**Daphnia magna APZ42_020915 2-oxoisovalerate dehydrogenase subunit alpha**

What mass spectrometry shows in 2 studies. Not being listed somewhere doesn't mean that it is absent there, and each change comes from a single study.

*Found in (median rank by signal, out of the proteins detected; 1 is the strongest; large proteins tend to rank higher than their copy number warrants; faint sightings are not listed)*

whole body [no. 1200 of 4400 (1 study)]
whole organism [no. 1200 of 2300 (1 study)]
gut [no. 1900 of 5000 (1 study)]